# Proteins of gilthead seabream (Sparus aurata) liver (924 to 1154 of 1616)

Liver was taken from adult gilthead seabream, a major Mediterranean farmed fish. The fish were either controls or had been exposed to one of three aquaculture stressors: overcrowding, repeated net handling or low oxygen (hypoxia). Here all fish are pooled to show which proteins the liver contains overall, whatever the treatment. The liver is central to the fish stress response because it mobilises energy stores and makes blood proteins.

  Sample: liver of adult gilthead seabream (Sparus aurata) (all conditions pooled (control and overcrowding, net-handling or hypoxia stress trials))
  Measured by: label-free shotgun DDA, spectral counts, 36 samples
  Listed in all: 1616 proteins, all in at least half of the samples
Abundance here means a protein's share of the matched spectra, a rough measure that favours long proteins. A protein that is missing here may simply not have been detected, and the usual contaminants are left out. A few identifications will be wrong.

| gene | description | share (%) | detected in |
| --- | --- | --- | --- |
| A0A671V326 | Tubulin alpha chain | 0.023 | 36/36 |
| WDR44 | WD repeat-containing protein 44 | 0.023 | 35/36 |
| LOC115579481 | Prolyl endopeptidase | 0.023 | 36/36 |
| DDX19B | RNA helicase | 0.023 | 35/36 |
| EIF4E | Eukaryotic translation initiation factor 4eb | 0.023 | 35/36 |
| CIAPIN1 | Anamorsin | 0.023 | 35/36 |
| RPS26 | 40S ribosomal protein S26 | 0.023 | 36/36 |
| MCTS2 | Malignant T-cell-amplified sequence | 0.023 | 32/36 |
| tprkb | EKC/KEOPS complex subunit TPRKB | 0.023 | 36/36 |
| NSFL1C | NSFL1 cofactor p47 | 0.023 | 32/36 |
| golgb1 | Golgin B1 | 0.023 | 32/36 |
| ABCE1 | ATP-binding cassette sub-family E member 1 | 0.023 | 33/36 |
| sec23a | Protein transport protein SEC23 | 0.023 | 36/36 |
| GLOD4 | Glyoxalase domain-containing protein 4 | 0.023 | 36/36 |
| rpl32 | 60S ribosomal protein L32 | 0.023 | 36/36 |
| SH3BGRL | SH3 domain-binding glutamic acid-rich-like protein | 0.023 | 33/36 |
| PTGR2 | Prostaglandin reductase 2 | 0.023 | 32/36 |
| UBA5 | Ubiquitin-like modifier-activating enzyme 5 | 0.023 | 36/36 |
| CASP3 | Caspase-3 | 0.023 | 32/36 |
| ATP5PD | ATP synthase subunit d, mitochondrial | 0.023 | 34/36 |
| DAP | Death-associated protein | 0.023 | 30/36 |
| atp5md | ATP synthase membrane subunit k | 0.023 | 36/36 |
| ERP44 | Endoplasmic reticulum protein 44 | 0.023 | 30/36 |
| RPL24 | Large ribosomal subunit protein eL24 | 0.023 | 35/36 |
| ASAH1 | Acid ceramidase | 0.023 | 34/36 |
| LOC115583304 | N-acyl-aromatic-L-amino acid amidohydrolase | 0.022 | 35/36 |
| PAFAH1B3 | Platelet-activating factor acetylhydrolase IB subunit alpha1 | 0.022 | 34/36 |
| GYS1 | Glycogen [starch] synthase | 0.022 | 32/36 |
| LARP1 | La ribonucleoprotein 1, translational regulator | 0.022 | 36/36 |
| A0A671Y6Y4 | RRM domain-containing protein | 0.022 | 33/36 |
| zgc:101744 | Receptor expression-enhancing protein | 0.022 | 35/36 |
| GSR | Glutathione reductase | 0.022 | 33/36 |
| ACTR1A | Actin related protein 1B | 0.022 | 34/36 |
| SLC2A2 | Solute carrier family 2 member 2 | 0.022 | 34/36 |
| A0A671VDN9 | Large ribosomal subunit protein eL22 | 0.022 | 33/36 |
| pdcd6ip | Programmed cell death 6-interacting protein | 0.022 | 36/36 |
| NCLN | BOS complex subunit NCLN | 0.022 | 36/36 |
| LOC115583035 | Ras homolog gene family, member Ab | 0.022 | 35/36 |
| SRP54 | Signal recognition particle 54 kDa protein | 0.022 | 34/36 |
| NHP2 | H/ACA ribonucleoprotein complex subunit 2 | 0.022 | 36/36 |
| HSD3B7 | Hydroxy-delta-5-steroid dehydrogenase, 3 beta- and steroid delta-isomerase | 0.022 | 31/36 |
| MMUT | Methylmalonyl-CoA mutase, mitochondrial | 0.022 | 32/36 |
| LOC115595308 | Beta-2-microglobulin | 0.022 | 34/36 |
| ECHDC2 | Enoyl CoA hydratase domain containing 2 | 0.022 | 34/36 |
| RBM8A | RNA-binding protein 8A | 0.022 | 36/36 |
| apoa1 | Apolipoprotein A-I | 0.022 | 36/36 |
| EIF2A | Eukaryotic translation initiation factor 2A | 0.022 | 27/36 |
| CTTN | Cortactin | 0.022 | 32/36 |
| SF3B1 | Splicing factor 3B subunit 1 | 0.021 | 34/36 |
| THNSL2 | Threonine synthase-like 2 | 0.021 | 35/36 |
| LOC115574775 | Cytochrome P450 2K1-like | 0.021 | 30/36 |
| si:ch211-122f10.4 | Carboxypeptidase | 0.021 | 36/36 |
| IST1 | IST1 homolog | 0.021 | 36/36 |
| LOC115567534 | PYD and CARD domain containing | 0.021 | 34/36 |
| gnb1a | Guanine nucleotide binding protein (G protein), beta polypeptide 1a | 0.021 | 31/36 |
| AIMP2 | Aminoacyl tRNA synthetase complex interacting multifunctional protein 2 | 0.021 | 36/36 |
| LOC115578952 | trypsin | 0.021 | 34/36 |
| acin1b | Apoptotic chromatin condensation inducer 1b | 0.021 | 36/36 |
| LOC115581371 | Serine/threonine-protein phosphatase | 0.021 | 32/36 |
| AP2M1 | Adaptor related protein complex 2 subunit mu 1 | 0.021 | 31/36 |
| SNU13 | NHP2-like protein 1 | 0.021 | 36/36 |
| CORO7 | Coronin | 0.021 | 32/36 |
| DAD1 | Dolichyl-diphosphooligosaccharide--protein glycosyltransferase subunit DAD1 | 0.021 | 35/36 |
| RTN1 | Reticulon | 0.021 | 33/36 |
| RPS14 | Small ribosomal subunit protein uS11 | 0.021 | 36/36 |
| ADRM1 | ADRM1 26S proteasome ubiquitin receptor | 0.021 | 36/36 |
| UBL4A | Ubiquitin like 4A | 0.021 | 36/36 |
| PSMA4 | Proteasome subunit alpha type | 0.021 | 34/36 |
| CALM2 | Calmodulin 2a (phosphorylase kinase, delta) | 0.021 | 30/36 |
| EIF3F | Eukaryotic translation initiation factor 3 subunit F | 0.021 | 35/36 |
| RPL38 | Large ribosomal subunit protein eL38 | 0.021 | 34/36 |
| srsf5a | Serine/arginine-rich splicing factor 5 | 0.021 | 30/36 |
| LRBA | Neurobeachin | 0.02 | 36/36 |
| IYD | iodotyrosine deiodinase | 0.02 | 31/36 |
| KHK | Ketohexokinase | 0.02 | 28/36 |
| LOC115589768 | Solute carrier family 3 member 2a | 0.02 | 31/36 |
| FARSB | Elongation factor 1-beta | 0.02 | 31/36 |
| PIN1 | Peptidyl-prolyl cis-trans isomerase | 0.02 | 34/36 |
| CD81 | Tetraspanin | 0.02 | 35/36 |
| EIF5A | Eukaryotic translation initiation factor 5A | 0.02 | 33/36 |
| capza1b | F-actin-capping protein subunit alpha | 0.02 | 34/36 |
| C1QBP | Complement component 1 Q subcomponent-binding protein, mitochondrial | 0.02 | 34/36 |
| ARSD | Arylsulfatase D | 0.02 | 33/36 |
| RPL35A | Large ribosomal subunit protein eL33 | 0.02 | 35/36 |
| CLIC5 | Chloride intracellular channel protein | 0.02 | 30/36 |
| SEC11A | Signal peptidase complex catalytic subunit SEC11 | 0.02 | 34/36 |
| SEPTIN2 | Septin 2 | 0.02 | 33/36 |
| A0A671U0V3 | C1q domain-containing protein | 0.02 | 29/36 |
| capns1a | Calpain small 1a | 0.02 | 32/36 |
| PPT1 | Palmitoyl-protein thioesterase 1 | 0.02 | 34/36 |
| capza1a | F-actin-capping protein subunit alpha | 0.02 | 33/36 |
| CYCS | Cytochrome c, somatic | 0.02 | 36/36 |
| APRT | Adenine phosphoribosyltransferase | 0.02 | 36/36 |
| VDAC1 | Non-selective voltage-gated ion channel VDAC1 | 0.02 | 35/36 |
| BCAP31 | Endoplasmic reticulum transmembrane protein | 0.02 | 29/36 |
| RPL34 | Large ribosomal subunit protein eL34 | 0.02 | 32/36 |
| LOC115582832 | Complement C3-like | 0.02 | 31/36 |
| RAB8A | small monomeric GTPase | 0.02 | 35/36 |
| RTCB | RNA-splicing ligase RtcB homolog | 0.02 | 33/36 |
| SPCS3 | Signal peptidase complex subunit 3 | 0.02 | 34/36 |
| LOC115576905 | Complement C3-like | 0.02 | 27/36 |
| LOC115573414 | Transferrin receptor protein 1 | 0.019 | 30/36 |
| pgam1b | Phosphoglycerate mutase | 0.019 | 35/36 |
| SLC37A4 | Solute carrier family 37 member 4a | 0.019 | 34/36 |
| NAP1L1 | Nucleosome assembly protein 1-like 1 | 0.019 | 32/36 |
| hint1 | Histidine triad nucleotide binding protein 1 | 0.019 | 35/36 |
| LOC115591110 | small monomeric GTPase | 0.019 | 32/36 |
| EIF3I | Eukaryotic translation initiation factor 3 subunit I | 0.019 | 35/36 |
| SNRPA1 | Small nuclear ribonucleoprotein polypeptide A' | 0.019 | 35/36 |
| AUH | AU RNA binding protein/enoyl-CoA hydratase | 0.019 | 36/36 |
| LOC115578729 | thiopurine S-methyltransferase | 0.019 | 34/36 |
| PUDP | Pseudouridine-5'-phosphatase | 0.019 | 32/36 |
| LONP1 | endopeptidase La | 0.019 | 35/36 |
| gspt1l | G1 to S phase transition 1, like | 0.019 | 31/36 |
| NUDT5 | ADP-sugar pyrophosphatase | 0.019 | 32/36 |
| PRMT1 | type I protein arginine methyltransferase | 0.019 | 30/36 |
| UAP1L1 | UDP-N-acetylglucosamine pyrophosphorylase 1, like 1 | 0.019 | 28/36 |
| tapbp.1 | TAP binding protein (tapasin), tandem duplicate 1 | 0.019 | 32/36 |
| PPP1R1B | Protein phosphatase 1 regulatory subunit 1B | 0.019 | 36/36 |
| TMED2 | Transmembrane p24 trafficking protein 2 | 0.019 | 33/36 |
| LOC115585987 | NADH-cytochrome b5 reductase | 0.019 | 35/36 |
| TTC36 | Tetratricopeptide repeat protein 36 | 0.019 | 26/36 |
| SEC23B | Protein transport protein SEC23 | 0.019 | 28/36 |
| PHKB | Phosphorylase b kinase regulatory subunit | 0.019 | 34/36 |
| Q6K0C2 | alanine transaminase | 0.019 | 29/36 |
| A0A671YRD9 | Zgc:171452 | 0.019 | 32/36 |
| SEPTIN7 | Septin | 0.019 | 34/36 |
| SNX9 | Sorting nexin | 0.018 | 36/36 |
| RPIA | Ribose-5-phosphate isomerase | 0.018 | 36/36 |
| npm1a | Nucleophosmin 1a | 0.018 | 28/36 |
| MIF | Macrophage migration inhibitory factor | 0.018 | 35/36 |
| SEPTIN8 | Septin | 0.018 | 36/36 |
| selenol | Uncharacterized protein | 0.018 | 32/36 |
| LOC115567119 | UPAR/Ly6 domain-containing protein | 0.018 | 32/36 |
| prss59 | Serine protease 59, putative | 0.018 | 28/36 |
| ewsr1b | EWS RNA-binding protein 1b | 0.018 | 36/36 |
| LOC115581384 | Ras-related protein Rab-14 | 0.018 | 33/36 |
| ABCD3 | ATP-binding cassette sub-family D member 3 | 0.018 | 30/36 |
| RPL35 | Large ribosomal subunit protein uL29 | 0.018 | 36/36 |
| DYNC1LI2 | Dynein light intermediate chain | 0.018 | 35/36 |
| VAPA | Vesicle-associated membrane protein-associated protein A | 0.018 | 34/36 |
| LLGL2 | LLGL scribble cell polarity complex component 2 | 0.018 | 32/36 |
| NDUFS6 | NADH dehydrogenase [ubiquinone] iron-sulfur protein 6, mitochondrial | 0.018 | 34/36 |
| CRAT | Carnitine O-acetyltransferase | 0.018 | 35/36 |
| CTSC | Dipeptidyl peptidase 1 | 0.018 | 31/36 |
| ogdh | 2-oxoglutarate dehydrogenase complex component E1 | 0.018 | 29/36 |
| FAM120C | Family with sequence similarity 120 member C | 0.018 | 31/36 |
| EIF3M | Eukaryotic translation initiation factor 3 subunit M | 0.018 | 29/36 |
| EXOC4 | Exocyst complex component Sec8 | 0.018 | 35/36 |
| RPL23A | Large ribosomal subunit protein uL23 | 0.018 | 34/36 |
| mgst3b | Glutathione S-transferase 3, mitochondrial | 0.018 | 36/36 |
| IGF2BP3 | Insulin-like growth factor 2 mRNA binding protein 3 | 0.018 | 36/36 |
| LOC115595683 | Dehydrogenase/reductase SDR family member 11 | 0.018 | 36/36 |
| SRSF5 | Serine/arginine-rich splicing factor 5 | 0.018 | 35/36 |
| TMOD3 | Tropomodulin 2 | 0.018 | 34/36 |
| LOC115584052 | LIM domain and actin-binding protein 1-like | 0.018 | 32/36 |
| DYNC1I2 | Dynein cytoplasmic 1 intermediate chain 2 | 0.018 | 36/36 |
| PSMA3 | Proteasome subunit alpha type | 0.018 | 34/36 |
| SYNCRIP | Synaptotagmin binding, cytoplasmic RNA interacting protein | 0.018 | 36/36 |
| SDF2L1 | Stromal cell-derived factor 2-like 1 | 0.018 | 34/36 |
| gaa2 | Alpha glucosidase 2 | 0.018 | 31/36 |
| LOC115588430 | Ribosomal RNA processing protein 1 homolog B-like | 0.018 | 35/36 |
| CKMT1A | Creatine kinase U-type, mitochondrial | 0.018 | 29/36 |
| GMPPA | GDP-mannose pyrophosphorylase Aa | 0.018 | 31/36 |
| MTHFS | 5-formyltetrahydrofolate cyclo-ligase | 0.018 | 34/36 |
| CZIB | CXXC motif containing zinc binding protein | 0.018 | 36/36 |
| LACTB2 | Endoribonuclease LACTB2 | 0.018 | 30/36 |
| LOC115584335 | SUEL-type lectin domain-containing protein | 0.017 | 26/36 |
| LOC115579772 | Cytochrome c oxidase subunit 5A, mitochondrial | 0.017 | 25/36 |
| RETSAT | All-trans-retinol 13,14-reductase | 0.017 | 29/36 |
| RPS23 | Small ribosomal subunit protein uS12 | 0.017 | 34/36 |
| gstt2 | glutathione transferase | 0.017 | 29/36 |
| NDUFB10 | NADH dehydrogenase [ubiquinone] 1 beta subcomplex subunit 10 | 0.017 | 29/36 |
| FERMT2 | FERM domain containing kindlin 2 | 0.017 | 32/36 |
| VAPB | VAMP (vesicle-associated membrane protein)-associated protein B and C | 0.017 | 34/36 |
| KTN1 | Kinectin 1 | 0.017 | 32/36 |
| AKT2 | non-specific serine/threonine protein kinase | 0.017 | 34/36 |
| UQCRB | Cytochrome b-c1 complex subunit 7 | 0.017 | 35/36 |
| LOC115589959 | Uncharacterized LOC115589959 | 0.017 | 25/36 |
| PYM1 | PYM homolog 1, exon junction complex associated factor | 0.017 | 36/36 |
| A0A671YPA5 | Zgc:171772 | 0.017 | 36/36 |
| LOC115585579 | Ras-related protein Rap-1b | 0.017 | 36/36 |
| CYB5A | Cytochrome b5 | 0.017 | 33/36 |
| LOC115570135 | Carbonic anhydrase | 0.017 | 31/36 |
| TBCA | Tubulin-specific chaperone A | 0.017 | 33/36 |
| LOC115573545 | Proteasome subunit alpha type | 0.017 | 28/36 |
| mta | Metallothionein A | 0.017 | 33/36 |
| zgc:110239 | Si:dkey-267n13.1 | 0.017 | 29/36 |
| c9 | Complement component C9 | 0.016 | 23/36 |
| perf1 | Perforin 1 | 0.016 | 33/36 |
| aspscr1 | ASPSCR1 tether for SLC2A4, UBX domain containing | 0.016 | 34/36 |
| DDI2 | DNA-damage inducible protein 2 | 0.016 | 32/36 |
| CDK5RAP3 | CDK5 regulatory subunit associated protein 3 | 0.016 | 33/36 |
| NMT1 | Glycylpeptide N-tetradecanoyltransferase | 0.016 | 29/36 |
| PTGR3 | 15-oxoprostaglandin 13-reductase | 0.016 | 30/36 |
| LOC115581352 | Tripartite motif-containing protein 16-like | 0.016 | 34/36 |
| acsl6 | Long-chain-fatty-acid--CoA ligase | 0.016 | 30/36 |
| LRPPRC | Leucine rich pentatricopeptide repeat containing | 0.016 | 36/36 |
| stat5a | Signal transducer and activator of transcription | 0.016 | 35/36 |
| OXR1 | Oxidation resistance protein 1 | 0.016 | 31/36 |
| PPP1R3G | Protein phosphatase 1 regulatory subunit 3G | 0.016 | 32/36 |
| rdh1 | Retinol dehydrogenase 1 | 0.016 | 29/36 |
| dbn1 | Drebrin | 0.016 | 34/36 |
| A0A671YKG0 | Uncharacterized protein | 0.016 | 27/36 |
| SNX3 | Sorting nexin 3 | 0.016 | 33/36 |
| GPI | Glucose-6-phosphate isomerase | 0.016 | 36/36 |
| PGLS | 6-phosphogluconolactonase | 0.016 | 32/36 |
| LOC115596477 | Multiple inositol polyphosphate phosphatase 1 | 0.016 | 35/36 |
| AMACR | Alpha-methylacyl-CoA racemase | 0.016 | 30/36 |
| CRIP2 | Cysteine-rich protein 2 | 0.016 | 30/36 |
| EFTUD2 | 116 kDa U5 small nuclear ribonucleoprotein component | 0.016 | 27/36 |
| f9b | Coagulation factor IX | 0.016 | 33/36 |
| LOC115581997 | Tropomyosin alpha-3 chain-like | 0.016 | 30/36 |
| MLEC | Malectin | 0.015 | 35/36 |
| EIF3K | Eukaryotic translation initiation factor 3 subunit K | 0.015 | 31/36 |
| HINT2 | Histidine triad nucleotide binding protein 2 | 0.015 | 34/36 |
| LOC115579149 | US22 family protein | 0.015 | 25/36 |
| TM7SF2 | Delta(14)-sterol reductase TM7SF2 | 0.015 | 28/36 |
| ARPC4 | Actin-related protein 2/3 complex subunit 4 | 0.015 | 34/36 |
| PSMD14 | 26S proteasome non-ATPase regulatory subunit 14 | 0.015 | 36/36 |
| USP7 | Ubiquitin carboxyl-terminal hydrolase 7 | 0.015 | 33/36 |
| MLYCD | Malonyl-CoA decarboxylase, mitochondrial | 0.015 | 30/36 |
| PLS3 | Plastin-3 | 0.015 | 29/36 |
| SPCS1 | Signal peptidase complex subunit 1 | 0.015 | 34/36 |
| PSMB6 | Proteasome subunit beta | 0.015 | 36/36 |
| A0A671XVL1 | Aspartyl beta-hydroxylase/Triadin domain-containing protein | 0.015 | 36/36 |
| rbmx | RNA binding motif protein X-linked | 0.015 | 32/36 |
| UFM1 | Ubiquitin-fold modifier 1 | 0.015 | 34/36 |
| EIF2B4 | Translation initiation factor eIF2B subunit delta | 0.015 | 35/36 |
| coro1a | Coronin | 0.015 | 29/36 |
| LOC115595510 | Solute carrier organic anion transporter family member | 0.015 | 26/36 |